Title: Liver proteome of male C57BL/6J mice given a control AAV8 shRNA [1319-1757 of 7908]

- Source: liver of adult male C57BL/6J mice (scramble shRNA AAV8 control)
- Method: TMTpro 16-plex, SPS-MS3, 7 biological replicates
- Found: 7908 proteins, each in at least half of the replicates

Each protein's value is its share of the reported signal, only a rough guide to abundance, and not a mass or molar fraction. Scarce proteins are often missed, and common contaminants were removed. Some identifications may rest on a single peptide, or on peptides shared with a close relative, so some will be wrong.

- Oxnad1, Oxidoreductase NAD-binding domain-containing protein 1 — 0.02%
- Dag1, Dystroglycan 1 — 0.02%
- Abca1, Phospholipid-transporting ATPase ABCA1 — 0.02%
- Rmdn2, Regulator of microtubule dynamics protein 2 — 0.02%
- Rhoc, Rho-related GTP-binding protein RhoC — 0.02%
- Eif4h, Eukaryotic translation initiation factor 4H — 0.02%
- Sec23b, Protein transport protein Sec23B — 0.02%
- Ppm1a, Protein phosphatase 1A — 0.02%
- Crip2, Cysteine-rich protein 2 — 0.02%
- Mpst, 3-mercaptopyruvate sulfurtransferase — 0.02%
- Uchl5, Ubiquitin carboxyl-terminal hydrolase isozyme L5 — 0.02%
- Napa, Alpha-soluble NSF attachment protein — 0.02%
- Mrpl11, Large ribosomal subunit protein uL11m — 0.02%
- Rmdn3, Regulator of microtubule dynamics protein 3 — 0.02%
- Slc2a2, Solute carrier family 2, facilitated glucose transporter member 2 — 0.02%
- Hbs1l, HBS1-like protein — 0.02%
- Ablim1, Actin-binding LIM protein 1 — 0.02%
- Cab39, Calcium-binding protein 39 — 0.02%
- Akap9, A-kinase anchor protein 9 — 0.02%
- Sars1, Serine--tRNA ligase, cytoplasmic — 0.02%
- Nup93, Nuclear pore complex protein Nup93 — 0.02%
- Klc4, Kinesin light chain 4 — 0.02%
- Mtch2, Mitochondrial carrier homolog 2 — 0.02%
- Psmb2, Proteasome subunit beta type-2 — 0.02%
- Fmo4, Dimethylaniline monooxygenase [N-oxide-forming] 4 — 0.02%
- Armt1, Damage-control phosphatase ARMT1 — 0.02%
- Ccar1, Cell division cycle and apoptosis regulator protein 1 — 0.02%
- Chd4, Chromodomain-helicase-DNA-binding protein 4 — 0.02%
- Rap1gds1, Rap1 GTPase-GDP dissociation stimulator 1 — 0.02%
- Cyp4f13, Cytochrome P450 CYP4F13 — 0.02%
- Tns3, Tensin-3 — 0.02%
- Golga3, Golgin subfamily A member 3 — 0.02%
- Pcyox1, Prenylcysteine oxidase 1 — 0.02%
- Iyd, Iodotyrosine deiodinase 1 — 0.02%
- Rps18, Small ribosomal subunit protein uS13 — 0.02%
- Tagln, Transgelin — 0.02%
- Timm13, Mitochondrial import inner membrane translocase subunit Tim13 — 0.02%
- Calu, Calumenin — 0.02%
- Tpt1, Translationally-controlled tumor protein — 0.02%
- Phkb, Phosphorylase b kinase regulatory subunit beta — 0.02%
- Stt3b, Dolichyl-diphosphooligosaccharide--protein glycosyltransferase subunit STT3B — 0.02%
- Pdk2, [Pyruvate dehydrogenase (acetyl-transferring)] kinase isozyme 2, mitochondrial — 0.02%
- Cyp2b10, Cytochrome P450 2B10 — 0.02%
- Sorbs2, Sorbin and SH3 domain-containing protein 2 — 0.02%
- Lypla1, Acyl-protein thioesterase 1 — 0.02%
- Coasy, Bifunctional coenzyme A synthase — 0.02%
- Ccar2, Cell cycle and apoptosis regulator protein 2 — 0.02%
- Mocs1, Molybdenum cofactor biosynthesis protein 1 — 0.02%
- Psmb3, Proteasome subunit beta type-3 — 0.02%
- Ftl1, Ferritin light chain 1 — 0.02%
- Fbxo22, F-box only protein 22 — 0.02%
- Sf3a3, Splicing factor 3A subunit 3 — 0.02%
- Ddx42, ATP-dependent RNA helicase DDX42 — 0.02%
- Son, Protein SON — 0.02%
- Prodh2, Hydroxyproline dehydrogenase — 0.02%
- Pds5a, Sister chromatid cohesion protein PDS5 homolog A — 0.019%
- Gnpda1, Glucosamine-6-phosphate deaminase 1 — 0.019%
- Ndufa13, NADH dehydrogenase [ubiquinone] 1 alpha subcomplex subunit 13 — 0.019%
- Ndufa7, NADH dehydrogenase [ubiquinone] 1 alpha subcomplex subunit 7 — 0.019%
- Uba6, Ubiquitin-like modifier-activating enzyme 6 — 0.019%
- Mvk, Mevalonate kinase — 0.019%
- Prkacb, cAMP-dependent protein kinase catalytic subunit beta — 0.019%
- Dysf, Dysferlin — 0.019%
- Nup133, Nuclear pore complex protein Nup133 — 0.019%
- Psmd8, 26S proteasome non-ATPase regulatory subunit 8 — 0.019%
- Dnajb11, DnaJ homolog subfamily B member 11 — 0.019%
- Larp4b, La-related protein 4B — 0.019%
- Spcs2, Signal peptidase complex subunit 2 — 0.019%
- Hnrnpa3, Heterogeneous nuclear ribonucleoprotein A3 — 0.019%
- Lpp, Lipoma-preferred partner homolog — 0.019%
- Ankrd17, Ankyrin repeat domain-containing protein 17 — 0.019%
- Slc25a25, Mitochondrial adenyl nucleotide antiporter SLC25A25 — 0.019%
- Pfkm, ATP-dependent 6-phosphofructokinase, muscle type — 0.019%
- Atp6v1b2, V-type proton ATPase subunit B, brain isoform — 0.019%
- Idh3g, Isocitrate dehydrogenase [NAD] subunit gamma 1, mitochondrial — 0.019%
- Tut7, Terminal uridylyltransferase 7 — 0.019%
- Rpl18, Large ribosomal subunit protein eL18 — 0.019%
- Pcbd1, Pterin-4-alpha-carbinolamine dehydratase — 0.019%
- Abcf3, ATP-binding cassette sub-family F member 3 — 0.019%
- Tor1aip1, Torsin-1A-interacting protein 1 — 0.019%
- H2ax, Histone H2AX — 0.019%
- Rpl12, Large ribosomal subunit protein uL11 — 0.019%
- Crat, Carnitine O-acetyltransferase — 0.019%
- Mapk1, Mitogen-activated protein kinase 1 — 0.019%
- Zyx, Zyxin — 0.019%
- Afg3l1, Mitochondrial inner membrane m-AAA protease component AFG3L1 — 0.019%
- Anxa7, Annexin A7 — 0.019%
- Mri1, Methylthioribose-1-phosphate isomerase — 0.019%
- Cyp4f15, Cytochrome P450 CYP4F15 — 0.019%
- Clpp, ATP-dependent Clp protease proteolytic subunit, mitochondrial — 0.019%
- Cyp2a5, Cyp2a4 protein — 0.019%
- Arhgap35, Rho GTPase-activating protein 35 — 0.019%
- Rps15, Small ribosomal subunit protein uS19 — 0.019%
- Exoc8, Exocyst complex component 8 — 0.019%
- Tbl2, Transducin beta-like protein 2 — 0.019%
- Sec13, Protein SEC13 homolog — 0.019%
- Rpl29, Large ribosomal subunit protein eL29 — 0.019%
- Serpina3m, Serine protease inhibitor A3M — 0.019%
- Naa50, N-alpha-acetyltransferase 50 — 0.019%
- Atad3a, ATPase family AAA domain-containing protein 3A — 0.019%
- Des, Desmin — 0.019%
- Atxn2, Ataxin-2 — 0.019%
- Umps, Uridine 5'-monophosphate synthase — 0.019%
- Snrnp40, U5 small nuclear ribonucleoprotein 40 kDa protein — 0.019%
- Stim1, Stromal interaction molecule 1 — 0.019%
- Akr1b1, Aldo-keto reductase family 1 member B1 — 0.019%
- Itih1, Inter-alpha-trypsin inhibitor heavy chain H1 — 0.019%
- Bclaf1, Bcl-2-associated transcription factor 1 — 0.019%
- Slc4a1, Band 3 anion transport protein — 0.019%
- Cavin2, Caveolae-associated protein 2 — 0.019%
- Nup153, Nuclear pore complex protein Nup153 — 0.019%
- Pmm2, Phosphomannomutase 2 — 0.019%
- Eif5, Eukaryotic translation initiation factor 5 — 0.019%
- Glg1, Golgi apparatus protein 1 — 0.019%
- Zc3h15, Zinc finger CCCH domain-containing protein 15 — 0.019%
- Mtco2, Cytochrome c oxidase subunit 2 — 0.019%
- Ranbp3, Ran-binding protein 3 — 0.019%
- Sec23ip, SEC23-interacting protein — 0.019%
- Galk2, N-acetylgalactosamine kinase — 0.019%
- Wdr11, WD repeat-containing protein 11 — 0.019%
- Fkbp8, Peptidyl-prolyl cis-trans isomerase FKBP8 — 0.019%
- Ca5a, Carbonic anhydrase 5A, mitochondrial — 0.019%
- Trappc11, Trafficking protein particle complex subunit 11 — 0.019%
- Dnpep, Aspartyl aminopeptidase — 0.019%
- Pik3c3, Phosphatidylinositol 3-kinase catalytic subunit type 3 — 0.019%
- Hnrnpr, Heterogeneous nuclear ribonucleoprotein R — 0.019%
- Adsl, Adenylosuccinate lyase — 0.019%
- Ppp6r3, Serine/threonine-protein phosphatase 6 regulatory subunit 3 — 0.019%
- Rps5, Small ribosomal subunit protein uS7 — 0.019%
- Diaph2, Protein diaphanous homolog 2 — 0.019%
- Ubap2l, Ubiquitin-associated protein 2-like — 0.019%
- Mavs, Mitochondrial antiviral-signaling protein — 0.019%
- Prps1, Ribose-phosphate pyrophosphokinase 1 — 0.019%
- Rps16, Small ribosomal subunit protein uS9 — 0.019%
- Pik3c2a, Phosphatidylinositol 4-phosphate 3-kinase C2 domain-containing subunit alpha — 0.019%
- Pdxdc1, Pyridoxal-dependent decarboxylase domain-containing protein 1 — 0.019%
- Nsdhl, Sterol-4-alpha-carboxylate 3-dehydrogenase, decarboxylating — 0.019%
- Mta2, Metastasis-associated protein MTA2 — 0.019%
- Coro7, Coronin-7 — 0.019%
- Slc25a16, Solute carrier family 25 member 16 — 0.019%
- Arsb, Arylsulfatase B — 0.019%
- Hnmt, Histamine N-methyltransferase — 0.019%
- Rbmx, RNA-binding motif protein, X chromosome — 0.019%
- Slco2b1, Solute carrier organic anion transporter family member 2B1 — 0.019%
- Ndufb6, NADH dehydrogenase [ubiquinone] 1 beta subcomplex subunit 6 — 0.019%
- Pgp, Glycerol-3-phosphate phosphatase — 0.019%
- Nhlrc2, NHL repeat-containing protein 2 — 0.019%
- Krt19, Keratin, type I cytoskeletal 19 — 0.019%
- Psma2, Proteasome subunit alpha type-2 — 0.019%
- Ndufb5, NADH dehydrogenase [ubiquinone] 1 beta subcomplex subunit 5, mitochondrial — 0.019%
- Mgll, Monoglyceride lipase — 0.019%
- Baz1b, Tyrosine-protein kinase BAZ1B — 0.019%
- Tnks1bp1, 182 kDa tankyrase-1-binding protein — 0.018%
- Slc25a31, ADP/ATP translocase 4 — 0.018%
- Sfxn1, Sideroflexin-1 — 0.018%
- Raph1, Ras association (RalGDS/AF-6) and pleckstrin homology domains 1 — 0.018%
- Fubp1, Far upstream element-binding protein 1 — 0.018%
- Srsf3, Serine/arginine-rich splicing factor 3 — 0.018%
- Pir, Pirin — 0.018%
- Eif3m, Eukaryotic translation initiation factor 3 subunit M — 0.018%
- Lhpp, Phospholysine phosphohistidine inorganic pyrophosphate phosphatase — 0.018%
- Stat5a, Signal transducer and activator of transcription 5A — 0.018%
- Mipep, Mitochondrial intermediate peptidase — 0.018%
- Zfr, Zinc finger RNA-binding protein — 0.018%
- Dcn, Decorin — 0.018%
- Gm20390, Nucleoside diphosphate kinase — 0.018%
- Ndufv2, NADH dehydrogenase [ubiquinone] flavoprotein 2, mitochondrial — 0.018%
- Rpl38, Large ribosomal subunit protein eL38 — 0.018%
- Lrpap1, Alpha-2-macroglobulin receptor-associated protein — 0.018%
- Cask, Peripheral plasma membrane protein CASK — 0.018%
- Alad, Delta-aminolevulinic acid dehydratase — 0.018%
- Gstp1, Glutathione S-transferase P 1 — 0.018%
- Polr2b, DNA-directed RNA polymerase II subunit RPB2 — 0.018%
- Ruvbl1, RuvB-like 1 — 0.018%
- Mmaa, Methylmalonic aciduria type A homolog, mitochondrial — 0.018%
- Ehd4, EH domain-containing protein 4 — 0.018%
- Dhtkd1, 2-oxoadipate dehydrogenase complex component E1 — 0.018%
- Psmd5, 26S proteasome non-ATPase regulatory subunit 5 — 0.018%
- Entpd5, Ectonucleoside triphosphate diphosphohydrolase 5 — 0.018%
- Fkbp15, FK506-binding protein 15 — 0.018%
- Eif4a1, Eukaryotic initiation factor 4A-I — 0.018%
- Tbcel, Tubulin-specific chaperone cofactor E-like protein — 0.018%
- Tcerg1, Transcription elongation regulator 1 — 0.018%
- Puf60, Poly(U)-binding-splicing factor PUF60 — 0.018%
- Rsl1d1, Ribosomal L1 domain-containing protein 1 — 0.018%
- Os9, Protein OS-9 — 0.018%
- Ufc1, Ubiquitin-fold modifier-conjugating enzyme 1 — 0.018%
- Wdr43, WD repeat-containing protein 43 — 0.018%
- Slc22a1, Solute carrier family 22 member 1 — 0.018%
- Ndufa2, NADH dehydrogenase [ubiquinone] 1 alpha subcomplex subunit 2 — 0.018%
- Gstm7, Glutathione S-transferase Mu 7 — 0.018%
- Apoc1, Apolipoprotein C-I — 0.018%
- Prrc2a, Protein PRRC2A — 0.018%
- Ptges2, Prostaglandin E synthase 2 — 0.018%
- Ogfr, Opioid growth factor receptor — 0.018%
- Plekha7, Pleckstrin homology domain-containing family A member 7 — 0.018%
- Cpox, Oxygen-dependent coproporphyrinogen-III oxidase, mitochondrial — 0.018%
- Sirt5, NAD-dependent protein deacylase sirtuin-5, mitochondrial — 0.018%
- Abcc6, ATP-binding cassette sub-family C member 6 — 0.018%
- Rpl19, Large ribosomal subunit protein eL19 — 0.018%
- Taok3, Serine/threonine-protein kinase TAO3 — 0.018%
- Eif3h, Eukaryotic translation initiation factor 3 subunit H — 0.018%
- Fkbp3, Peptidyl-prolyl cis-trans isomerase FKBP3 — 0.018%
- Rpl36, Large ribosomal subunit protein eL36 — 0.018%
- Fyco1, FYVE and coiled-coil domain-containing protein 1 — 0.018%
- Atg16l1, Autophagy-related protein 16-1 — 0.018%
- Rab11b, Ras-related protein Rab-11B — 0.018%
- Tardbp, TAR DNA-binding protein 43 — 0.018%
- Rps8, Small ribosomal subunit protein eS8 — 0.018%
- Drg2, Developmentally-regulated GTP-binding protein 2 — 0.018%
- Ciapin1, Anamorsin — 0.018%
- Ndufs7, NADH dehydrogenase [ubiquinone] iron-sulfur protein 7, mitochondrial — 0.018%
- Ppip5k2, Inositol hexakisphosphate and diphosphoinositol-pentakisphosphate kinase 2 — 0.018%
- Ndufb10, NADH dehydrogenase [ubiquinone] 1 beta subcomplex subunit 10 — 0.018%
- Stau1, Double-stranded RNA-binding protein Staufen homolog 1 — 0.018%
- Ctsb, Cathepsin B — 0.018%
- Otub1, Ubiquitin thioesterase OTUB1 — 0.018%
- Pepd, Xaa-Pro dipeptidase — 0.018%
- Gns, N-acetylglucosamine-6-sulfatase — 0.018%
- Mrpl40, Large ribosomal subunit protein mL40 — 0.018%
- Eif4a3, Eukaryotic initiation factor 4A-III — 0.018%
- Gpd1l, Glycerol-3-phosphate dehydrogenase 1-like protein — 0.018%
- Gclm, Glutamate--cysteine ligase regulatory subunit — 0.018%
- Mapre3, Microtubule-associated protein RP/EB family member 3 — 0.018%
- Mrps15, Small ribosomal subunit protein uS15m — 0.018%
- Met, Hepatocyte growth factor receptor — 0.018%
- Rab43, Ras-related protein Rab-43 — 0.018%
- Rock2, Rho-associated protein kinase 2 — 0.018%
- Rpl37a, Large ribosomal subunit protein eL43 — 0.018%
- Ipo5, Importin-5 — 0.018%
- Fam136a, Protein FAM136A — 0.018%
- Flnc, Filamin-C — 0.018%
- Isoc1, Isochorismatase domain-containing protein 1 — 0.018%
- Faah, Fatty-acid amide hydrolase 1 — 0.018%
- Cstb, Cystatin-B — 0.018%
- Gnaq, Guanine nucleotide-binding protein G(q) subunit alpha — 0.018%
- Esyt1, Extended synaptotagmin-1 — 0.018%
- Hectd3, E3 ubiquitin-protein ligase HECTD3 — 0.018%
- Flad1, FAD synthase — 0.018%
- Pebp1, Phosphatidylethanolamine-binding protein 1 — 0.018%
- Cul4a, Cullin-4A — 0.018%
- Stab2, Stabilin-2 — 0.018%
- Eml4, Echinoderm microtubule-associated protein-like 4 — 0.018%
- Cdc42, Cell division control protein 42 homolog — 0.017%
- Ndufb11, NADH dehydrogenase [ubiquinone] 1 beta subcomplex subunit 11, mitochondrial — 0.017%
- Nop58, Nucleolar protein 58 — 0.017%
- Fdps, Farnesyl pyrophosphate synthase — 0.017%
- Aqp1, Aquaporin-1 — 0.017%
- Gabarap, Gamma-aminobutyric acid receptor-associated protein — 0.017%
- Irf3, Interferon regulatory factor 3 — 0.017%
- Xpnpep3, Xaa-Pro aminopeptidase 3 — 0.017%
- Ube4a, Ubiquitin conjugation factor E4 A — 0.017%
- Pfkl, ATP-dependent 6-phosphofructokinase, liver type — 0.017%
- Itih4, Inter alpha-trypsin inhibitor, heavy chain 4 — 0.017%
- Alas1, 5-aminolevulinate synthase, non-specific, mitochondrial — 0.017%
- Trappc8, Trafficking protein particle complex 8 — 0.017%
- Rab1b, Ras-related protein Rab-1B — 0.017%
- Adh4, All-trans-retinol dehydrogenase [NAD(+)] ADH4 — 0.017%
- C8b, Complement component C8 beta chain — 0.017%
- Naxe, NAD(P)H-hydrate epimerase — 0.017%
- Aldh16a1, Aldehyde dehydrogenase family 16 member A1 — 0.017%
- Nup214, Nuclear pore complex protein Nup214 — 0.017%
- Fdxr, NADPH:adrenodoxin oxidoreductase, mitochondrial — 0.017%
- Emc8, ER membrane protein complex subunit 8 — 0.017%
- Prkag1, 5'-AMP-activated protein kinase subunit gamma-1 — 0.017%
- Map2k4, Dual specificity mitogen-activated protein kinase kinase 4 — 0.017%
- Asah1, Acid ceramidase — 0.017%
- Rps25, Small ribosomal subunit protein eS25 — 0.017%
- Ubtf, Nucleolar transcription factor 1 — 0.017%
- Mat2a, S-adenosylmethionine synthase isoform type-2 — 0.017%
- Gfm2, Ribosome-releasing factor 2, mitochondrial — 0.017%
- Foxred1, FAD-dependent oxidoreductase domain-containing protein 1 — 0.017%
- Rangap1, Ran GTPase-activating protein 1 — 0.017%
- Ssr1, Translocon-associated protein subunit alpha — 0.017%
- Agpat3, 1-acyl-sn-glycerol-3-phosphate acyltransferase gamma — 0.017%
- Efl1, Elongation factor-like GTPase 1 — 0.017%
- Rpl26, Large ribosomal subunit protein uL24 — 0.017%
- Rps20, Small ribosomal subunit protein uS10 — 0.017%
- Wipi2, WD repeat domain phosphoinositide-interacting protein 2 — 0.017%
- Tdo2, Tryptophan 2,3-dioxygenase — 0.017%
- Plpbp, Pyridoxal phosphate homeostasis protein — 0.017%
- Gpcpd1, Glycerophosphocholine phosphodiesterase GPCPD1 — 0.017%
- Chmp2a, Charged multivesicular body protein 2a — 0.017%
- Pdcd4, Programmed cell death protein 4 — 0.017%
- Atp6v1f, V-type proton ATPase subunit F — 0.017%
- Ddx23, DEAD (Asp-Glu-Ala-Asp) box polypeptide 23 — 0.017%
- Etnk2, Ethanolamine kinase 2 — 0.017%
- Casp8, Caspase-8 — 0.017%
- Exosc10, Exosome complex component 10 — 0.017%
- Myl12b, Myosin regulatory light chain 12B — 0.017%
- Ppm1g, Protein phosphatase 1G — 0.017%
- Atp1b1, Sodium/potassium-transporting ATPase subunit beta-1 — 0.017%
- Ugt1a9, UDP-glucuronosyltransferase 1A9 — 0.017%
- Nudt7, Peroxisomal coenzyme A diphosphatase NUDT7 — 0.017%
- Naglu, Alpha-N-acetylglucosaminidase — 0.017%
- Dap3, Small ribosomal subunit protein mS29 — 0.017%
- Rabep1, Rab GTPase-binding effector protein 1 — 0.017%
- Eif3f, Eukaryotic translation initiation factor 3 subunit F — 0.017%
- Nipsnap3b, Protein NipSnap homolog 3B — 0.017%
- Lifr, Leukemia inhibitory factor receptor — 0.017%
- Htatip2, Protein HTATIP2 — 0.017%
- Arf4, ADP-ribosylation factor 4 — 0.017%
- Prcp, Lysosomal Pro-X carboxypeptidase — 0.017%
- Gnas, Guanine nucleotide-binding protein G(s) subunit alpha isoforms XLas — 0.017%
- Ndufaf4, NADH dehydrogenase [ubiquinone] 1 alpha subcomplex assembly factor 4 — 0.017%
- Arl1, ADP-ribosylation factor-like protein 1 — 0.017%
- Vps36, Vacuolar protein-sorting-associated protein 36 — 0.017%
- Sbds, Ribosome maturation protein SBDS — 0.017%
- Fetub, Fetuin-B — 0.017%
- Bckdhb, 2-oxoisovalerate dehydrogenase subunit beta, mitochondrial — 0.017%
- Slc26a1, Sulfate anion transporter 1 — 0.017%
- Gfpt1, Glutamine--fructose-6-phosphate aminotransferase [isomerizing] 1 — 0.017%
- Bsg, Basigin — 0.017%
- L2hgdh, L-2-hydroxyglutarate dehydrogenase, mitochondrial — 0.017%
- Rars2, Probable arginine--tRNA ligase, mitochondrial — 0.017%
- Ncln, BOS complex subunit NCLN — 0.017%
- Wdr91, WD repeat-containing protein 91 — 0.017%
- Pcmt1, Protein-L-isoaspartate(D-aspartate) O-methyltransferase — 0.017%
- Echdc1, Ethylmalonyl-CoA decarboxylase — 0.017%
- Get3, ATPase GET3 — 0.017%
- Msrb2, Methionine-R-sulfoxide reductase B2, mitochondrial — 0.017%
- Vcpip1, Deubiquitinating protein VCIP135 — 0.017%
- Usp4, Ubiquitin carboxyl-terminal hydrolase 4 — 0.017%
- Crkl, Crk-like protein — 0.017%
- Rragc, Ras-related GTP-binding protein C — 0.017%
- Ubr2, E3 ubiquitin-protein ligase UBR2 — 0.017%
- Dync1li1, Cytoplasmic dynein 1 light intermediate chain 1 — 0.017%
- Pnn, Pinin — 0.017%
- Lgals1, Galectin-1 — 0.017%
- Scly, Selenocysteine lyase — 0.016%
- Ppm1b, Protein phosphatase 1B — 0.016%
- Hmox2, Heme oxygenase 2 — 0.016%
- Heatr5b, HEAT repeat-containing protein 5B — 0.016%
- Fads2, Acyl-CoA 6-desaturase — 0.016%
- Sec24b, Sec24-related gene family, member B (S. cerevisiae) — 0.016%
- Afg2a, ATPase family gene 2 protein homolog A — 0.016%
- Rbm14, RNA-binding protein 14 — 0.016%
- Hsd17b8, (3R)-3-hydroxyacyl-CoA dehydrogenase — 0.016%
- Isoc2a, Isochorismatase domain-containing protein 2A — 0.016%
- Dkc1, H/ACA ribonucleoprotein complex subunit DKC1 — 0.016%
- Sart3, Spliceosome associated factor 3, U4/U6 recycling protein — 0.016%
- Ddi2, Protein DDI1 homolog 2 — 0.016%
- Golga5, Golgin subfamily A member 5 — 0.016%
- Aspscr1, Tether containing UBX domain for GLUT4 — 0.016%
- Pgm3, Phosphoacetylglucosamine mutase — 0.016%
- Twf1, Twinfilin-1 — 0.016%
- Tdrd7, Tudor domain-containing protein 7 — 0.016%
- Cnot9, CCR4-NOT transcription complex subunit 9 — 0.016%
- Gna13, Guanine nucleotide-binding protein subunit alpha-13 — 0.016%
- Ppp4r3a, Serine/threonine-protein phosphatase 4 regulatory subunit 3A — 0.016%
- Apoh, Beta-2-glycoprotein 1 — 0.016%
- Eif3g, Eukaryotic translation initiation factor 3 subunit G — 0.016%
- Tra2b, Transformer-2 protein homolog beta — 0.016%
- Mfn2, Mitofusin-2 — 0.016%
- Atxn2l, Ataxin-2-like protein — 0.016%
- Znf638, Zinc finger protein 638 — 0.016%
- Ankfy1, Rabankyrin-5 — 0.016%
- Ppp1r21, Protein phosphatase 1 regulatory subunit 21 — 0.016%
- Rnpep, Aminopeptidase B — 0.016%
- Vps26b, Vacuolar protein sorting-associated protein 26B — 0.016%
- Ppat, Amidophosphoribosyltransferase — 0.016%
- Poldip2, Polymerase delta-interacting protein 2 — 0.016%
- Gstm4, Glutathione S-transferase Mu 4 — 0.016%
- Exoc4, Exocyst complex component 4 — 0.016%
- Plekha5, Pleckstrin homology domain-containing, family A member 5 — 0.016%
- H1-4, Histone H1.4 — 0.016%
- Hexb, Beta-hexosaminidase subunit beta — 0.016%
- Rufy1, RUN and FYVE domain-containing protein 1 — 0.016%
- Ecsit, Evolutionarily conserved-signaling intermediate in Toll pathway, mitochondrial — 0.016%
- Lrrc47, Leucine-rich repeat-containing protein 47 — 0.016%
- Cox5a, Cytochrome c oxidase subunit 5A, mitochondrial — 0.016%
- Cbr4, 3-oxoacyl-[acyl-carrier-protein] reductase — 0.016%
- Cops3, COP9 signalosome complex subunit 3 — 0.016%
- Oxsm, 3-oxoacyl-[acyl-carrier-protein] synthase, mitochondrial — 0.016%
- Rbm47, RNA-binding protein 47 — 0.016%
- Cdkn2aip, CDKN2A-interacting protein — 0.016%
- Rbm25, RNA-binding protein 25 — 0.016%
- Rbm17, Splicing factor 45 — 0.016%
- Klkb1, Plasma kallikrein — 0.016%
- Septin2, Septin-2 — 0.016%
- Iah1, Isoamyl acetate-hydrolyzing esterase 1 homolog — 0.016%
- Gprin3, G protein-regulated inducer of neurite outgrowth 3 — 0.016%
- Rpl27a, Large ribosomal subunit protein uL15 — 0.016%
- Srprb, Signal recognition particle receptor subunit beta — 0.016%
- Sorbs1, Sorbin and SH3 domain-containing protein 1 — 0.016%
- F10, Coagulation factor X — 0.016%
- Edf1, Endothelial differentiation-related factor 1 — 0.016%
- Hacd2, Very-long-chain (3R)-3-hydroxyacyl-CoA dehydratase 2 — 0.016%
- Mrps9, Small ribosomal subunit protein uS9m — 0.016%
- Akr7a2, Aflatoxin B1 aldehyde reductase member 2 — 0.016%
- Nat8f1, N-acetyltransferase 8 (GCN5-related) family member 1 — 0.016%
- Smu1, WD40 repeat-containing protein SMU1 — 0.016%
- Icam1, Intercellular adhesion molecule 1 — 0.016%
- Nmt1, Glycylpeptide N-tetradecanoyltransferase 1 — 0.016%
- Clta, Clathrin light chain — 0.016%
- Kif21a, Kinesin-like protein KIF21A — 0.016%
- Plin3, Perilipin-3 — 0.016%
- Vapb, Vesicle-associated membrane protein-associated protein B — 0.016%
- Parva, Alpha-parvin — 0.016%
- Rpl22, Large ribosomal subunit protein eL22 — 0.016%
- C2cd2, C2 domain-containing protein 2 — 0.016%
- Eno3, Beta-enolase — 0.016%
- Nemf, Ribosome quality control complex subunit NEMF — 0.016%
- Pon3, Serum paraoxonase/lactonase 3 — 0.016%
- Ppp1r12a, Protein phosphatase 1 regulatory subunit 12A — 0.016%
- Rab3gap1, Rab3 GTPase-activating protein catalytic subunit — 0.016%
- Mrps7, Small ribosomal subunit protein uS7m — 0.016%
- Atp6v0d1, V-type proton ATPase subunit d 1 — 0.016%
- Mrps5, Small ribosomal subunit protein uS5m — 0.016%
- Septin7, Septin-7 — 0.016%
- Nup155, Nuclear pore complex protein Nup155 — 0.016%
- Myo1d, Unconventional myosin-Id — 0.016%
- Snx1, Sorting nexin-1 — 0.016%
- Ruvbl2, RuvB-like 2 — 0.016%
- Cnn3, Calponin-3 — 0.016%
- Adi1, Acireductone dioxygenase — 0.016%
- Tgfbi, Transforming growth factor-beta-induced protein ig-h3 — 0.016%
- Agk, Acylglycerol kinase, mitochondrial — 0.016%
- Eps15l1, Epidermal growth factor receptor substrate 15-like 1 — 0.016%
- Mydgf, Myeloid-derived growth factor — 0.016%
- Hk1, Hexokinase-1 — 0.016%
- Seh1l, Nucleoporin SEH1 — 0.016%
- Glyr1, Putative oxidoreductase GLYR1 — 0.016%
- H1-2, Histone H1.2 — 0.016%
- Mib1, E3 ubiquitin-protein ligase MIB1 — 0.016%
- Nans, N-acetylneuraminate-9-phosphate synthase — 0.016%
- Abcb7, Iron-sulfur clusters transporter ABCB7, mitochondrial — 0.016%
- Gck, Hexokinase-4 — 0.016%
- Psmb8, Proteasome subunit beta type-8 — 0.016%
- Chuk, Inhibitor of nuclear factor kappa-B kinase subunit alpha — 0.016%
- Ugt1a6, UDP-glucuronosyltransferase 1A6 — 0.016%
- Mpp1, 55 kDa erythrocyte membrane protein — 0.015%
- Scrn3, Secernin-3 — 0.015%
- Nit1, Deaminated glutathione amidase — 0.015%
- Lss, Lanosterol synthase — 0.015%
- Hp, Haptoglobin — 0.015%
- Npc1, NPC intracellular cholesterol transporter 1 — 0.015%
- Crk, Adapter molecule crk — 0.015%
- Pnkp, Bifunctional polynucleotide phosphatase/kinase — 0.015%